Homo sapiens TBX20 T-box transcription factor TBX20

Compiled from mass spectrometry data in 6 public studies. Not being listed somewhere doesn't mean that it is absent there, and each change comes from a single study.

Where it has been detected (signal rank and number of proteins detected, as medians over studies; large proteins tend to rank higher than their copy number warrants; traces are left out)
cardiac organoids; rank 2000 of 6600 (1 study)
iPSC-derived cardioids; rank 2800 of 4600 (1 study)
iPSC-derived cardiomyocytes; rank 4200 of 6000 (3 studies, 2200 to 7000)

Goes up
day 60 vs day 5 of maturation, wild type, in human iPSC-derived cardiomyocytes: 11x (n=3)
day 60 vs day 5 of maturation, cTnC D65A mutant, in human iPSC-derived cardiomyocytes: 6.7x (n=3)